Glycine max LOC100807623 (Electron transfer flavoprotein-ubiquinone oxidoreductase) [A0A0R0FVX7]

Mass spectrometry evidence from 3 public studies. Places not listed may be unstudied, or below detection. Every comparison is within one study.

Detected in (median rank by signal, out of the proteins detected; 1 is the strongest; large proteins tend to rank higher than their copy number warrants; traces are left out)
  alternative protein food; rank 1600 of 4300 (1 study)
  root; rank 2400 of 5500 (1 study)
  leaf; rank 4400 of 7200 (1 study)